Title: ATPF2 – ATP synthase subunit b', chloroplastic in Chlamydomonas reinhardtii

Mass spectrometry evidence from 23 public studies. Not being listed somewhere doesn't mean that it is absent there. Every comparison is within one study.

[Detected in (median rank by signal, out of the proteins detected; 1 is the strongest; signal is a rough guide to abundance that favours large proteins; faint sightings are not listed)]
cultured cells: rank 180 of 2600 (19 studies, middle half 150 to 300)

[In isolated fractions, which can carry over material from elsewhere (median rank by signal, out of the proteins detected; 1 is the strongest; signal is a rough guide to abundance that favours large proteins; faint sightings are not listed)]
thylakoids, BN-PAGE gel region: rank 16 of 820 (1 study)
cultured cells, thylakoid membranes: rank 48 of 1300 (1 study)
cultured cells, thylakoids: rank 79 of 2200 (1 study)
chloroplasts, thylakoid membranes: rank 40 of 380 (1 study)
chloroplasts, low-density membrane: rank 41 of 210 (1 study)
cultured cells, membranes: rank 420 of 1800 (1 study)

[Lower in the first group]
raif1 mutant vs wild type — Chlamydomonas reinhardtii cells grown in TAP medium in the dark — 6.6x (n=2)

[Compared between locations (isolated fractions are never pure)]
low-density membrane vs thylakoid membrane — chloroplast membrane fractions from Chlamydomonas reinhardtii cells — 7x lower (n=2)